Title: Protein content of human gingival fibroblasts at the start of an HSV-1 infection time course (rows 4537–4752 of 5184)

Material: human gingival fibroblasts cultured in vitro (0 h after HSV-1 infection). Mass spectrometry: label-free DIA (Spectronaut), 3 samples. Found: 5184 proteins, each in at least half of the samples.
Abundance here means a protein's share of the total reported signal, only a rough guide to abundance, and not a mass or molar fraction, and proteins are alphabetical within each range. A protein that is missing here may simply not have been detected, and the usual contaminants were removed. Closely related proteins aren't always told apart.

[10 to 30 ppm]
U8 snoRNA-decapping enzyme (A0A140VJQ3); Kinesin-like protein (A0A1U9X7X5); Negative elongation factor E (A0A1U9X839); E3 ubiquitin-protein ligase RING1 (A0A1U9X8F1); Beta-arrestin-1 (A8K103); cDNA FLJ78516 (A8K2W3); Kinesin-like protein (A8K3S3); dipeptidyl-peptidase IV (A8K4U2); cDNA FLJ78647, highly similar to Homo sapiens zinc finger, FYVE domain containing 20 (ZFYVE20), mRNA (A8K5H3); Golgi SNAP receptor complex member 1 (A8K5R6); cDNA FLJ77522 (A8K5W5); Non-specific serine/threonine protein kinase (A8K602); NAD(+) kinase (A8K6D4); tRNA wybutosine-synthesizing protein 4 (A8K972); Coiled-coil domain-containing protein 80 (A8KA16); AAMDC [Q9H7C9]; ABCB10 [Q9NRK6]; ACTR8 [Q9H981]; AGAP1 [B2RZG9].
AKAP11 [Q9UKA4]; ANKRD40 [Q6AI12]; APAF1 [A5YM44]; ARFRP1 [B7ZKY8]; ARHGEF18 [A0A087WZG4]; ARHGEF28 [A0A2X0U2G7]; ARIH2 [O95376]; ARMC8 [B7Z637]; ASAP3 [Q8TDY4]; ATPAF2 [Q8N5M1]; cDNA, FLJ94063, highly similar to Homo sapiens activating transcription factor 7 (ATF7), mRNA (B2R8U0); U3 small nucleolar RNA-associated protein 18 homolog (B2RAX6); Frizzled-1 (B2RC95); cDNA, FLJ96903 (B2RE36); U3 small nucleolar RNA-associated protein 6 homolog (B3KQ21); DNA polymerase alpha subunit B (B3KSX6); Gigaxonin (B3KTC3); Thrombomodulin (B3KVV1); cDNA FLJ44336 fis, clone TRACH3004721, highly similar to 80 kDa MCM3-associated protein (B3KWZ4).
Pseudouridylate synthase 7 homolog (B3KY42); cDNA FLJ59877, highly similar to LAG1 longevity assurance homolog 5 (B4DGC1); cyclin-dependent kinase (B4DGP5); Histone deacetylase (B4DGT4); cDNA FLJ60629, highly similar to Replication factor C subunit 3 (B4DKE6); Integrin beta (B4DTY9); Ubiquitin-conjugating enzyme E2 J1 (B4DUF8); Amyloid beta A4 precursor protein-binding family B member 1-interacting protein (B4E100); cDNA FLJ52466 (B4E157); cDNA FLJ55665, highly similar to A-kinase anchor protein 2 (B4E2K2); cAMP-dependent protein kinase (B4E2L0); 55 kDa erythrocyte membrane protein (B4E325); 4-hydroxyphenylpyruvate dioxygenase (B5FX47); Cystathionine beta-synthase (B7Z2D6); Store-operated calcium entry-associated regulatory factor (B7Z307); cDNA FLJ61649, highly similar to Homo sapiens estrogen receptor binding protein (ERBP), mRNA (B7Z854); BAIAP2 [Q9UQB8]; BCL2L2 [G3V3B7]; BIN3 [H7BYV6].
BORCS6 [Q96GS4]; C19orf25 [K7EK56]; C1QTNF5 [Q9BXJ0]; C9orf78 [Q6GVN4]; CAMSAP1 [Q5T5Y3]; CANT1 [Q8WVQ1]; CCDC86 [Q9H6F5]; CCDC88A [A0A2R8Y4W8]; CCNYL1 [Q8N7R7]; CDC40 [O60508]; CDH6 [D6RF86]; CEP170B [Q9Y4F5]; CEP43 [A0A087WV25]; CHD1L [A0A0A0MRH8]; CHST3 [Q7LGC8]; CIAO2B [Q9Y3D0]; CNOT11 [Q9UKZ1]; CPEB4 [B7ZLQ8]; CPSF4 [O95639].
CRNKL1 [Q5JY65]; CROT [C9J3D7]; CYP4V2 [Q6ZWL3]; D2HGDH [Q8N465]; DCAF13 [A0A087WT20]; DCAKD [Q8WVC6]; DDX19A [I3L0H8]; DIDO1 [Q9BTC0]; DPF2 [A0A994J414]; EFNB1 [P98172]; ELF1 [A0A0U1RRL5]; ENO3 [P13929]; FDX2 [Q6P4F2]; FIBP [E9PSD3]; FLJ11021 [B3KMH4]; FLYWCH2 [I3L1Y9]; FRAS1 [A0A804HI32]; FST [P19883]; GDAP1 [A0A6Q8PEX8].
GFER [H3BRD2]; GFM2 [Q969S9]; GGA2 [Q9UJY4]; GNL3L [A0A6I8PL80]; GOLM1 [Q8NBJ4]; GPC4 [O75487]; GPCPD1 [Q9NPB8]; GTF2E1 [P29083]; HDDC3 [H0YNP9]; HDHD2 [K7ER15]; HEATR5B [B9EK47]; HEG1 [A0A994J6K3]; HNMT [P50135]; HSF1 [E9PMQ6]; IGFBP6 [A0A3B3IUE0]; INTS13 [Q9NVM9]; INTS5 [Q6P9B9]; ITGB3 [A0A5E4DMZ9]; KCMF1 [Q9P0J7].
KDM1A [A0A8I5KRB8]; KIF20A [O95235]; LIMD1 [C9JRJ5]; LOXL2 [Q9Y4K0]; LSM1 [O15116]; MAEA [E7ESC7]; MAN1A2 [O60476]; MAP3K7 [A0A8V8TR17]; MCC [D6REY2]; MEA1 [A0A2R8Y7W8]; MEGF6 [A0A8V8TL19]; MGMT [B4DEE8]; MGRN1 [B4DR12]; MIDEAS [A0A1C7CYX1]; MIX23 [Q4VC31]; MLST8 [Q9BVC4]; MOSPD2 [Q8NHP6]; MPHOSPH10 [A0A8Q3WKH7]; MTHFR [A0A286YF17].
MTRR [Q9UBK8]; MYL6B [A0A8Q3SIC5]; NCBP3 [Q53F19]; ND5 [A0A023I7N8]; NDE1 [A0A6Q8PEY3]; NDFIP2 [A0A0C4DGW0]; NELFCD [H0UI80]; NGDN [A0A8V8TQS3]; NGLY1 [A0A0C4DFP4]; NHEJ1 [H7C0G7]; NLRP10 [Q86W26]; NLRX1 [A0A9L9PXS9]; PAG1 [Q9NWQ8]; PDF [Q9HBH1]; PEX13 [Q92968]; PEX19 [P40855]; PIK3CB [P42338]; PIK3CD [A0A2K8FKT1]; PIKFYVE [Q9Y2I7].
PIP5K1C [A0A7P0T808]; POLR1F [Q3B726]; PPP1R11 [O60927]; PPP2R2D [Q66LE6]; PPP2R5B [Q15173]; PVR [A0A0C4DG49]; Large ribosomal subunit protein uL18 (Q59GX9); Full-length cDNA clone CS0DJ014YO21 of T cells (Jurkat cell line) of Homo sapiens (human) (Q86T04); Mitochondrial thiamine pyrophosphate carrier (Q8NBT6); QTRT2 [Q9H974]; RASAL2 [A0A8Q3SIU1]; RASSF2 [P50749]; RBM33 [Q96EV2]; RETREG1 [A0A804HKW5]; RIF1 [Q5UIP0]; RNF113A [O15541]; RNF25 [Q96BH1]; ROBO2 [A0A8Q3SIT0]; RPP40 [A0A087X1N3].
RYBP [Q8N488]; S1PR3 [Q99500]; SAP30BP [Q9UHR5]; SASH1 [O94885]; SCARF2 [Q96GP6]; SELENON [A0A804HLD6]; SELENOS [A0A182DWI4]; SF4 [A5PLN4]; SIK3 [H0Y4E8]; SLC12A7 [A0A0G2JNW7]; SLC4A7 [H7C3C4]; SLC9A7 [A0A087WXD1]; SMG9 [Q9H0W8]; SMIM12 [Q96EX1]; SMPD1 [E9LUE6]; SSH1 [Q8WYL5]; SYDE1 [A0A2X0SFL9]; TBC1D8B [J3KN75]; TFB1M [Q8WVM0].
TGFBR3 [A0A0A8KWK3]; THEMIS2 [Q5TEJ8]; TIMM10B [Q9Y5J6]; TIMM29 [Q9BSF4]; TIMM9 [Q9Y5J7]; TMA7 [Q9Y2S6]; TMEM209 [Q96SK2]; TP53BP2 [Q13625]; TRAFD1 [O14545]; TRIM33 [Q9UPN9]; TRIP4 [Q15650]; TTC21B [A0A494C0N4]; TTI1 [O43156]; UBE2G1 [I3L0Q0]; UBE2G2 [P60604]; UGCG [Q16739]; UNC119B [A6NIH7]; UQCC1 [Q9NVA1]; UTP15 [Q8TED0].
VRK2 [Q05CR6]; WDR3 [Q9UNX4]; WDR74 [E9PS41]; XIAP [P98170]; YPEL5 [P62699]; ZFTRAF1 [P0DTL6]; ZFYVE26 [A0A7I2V403].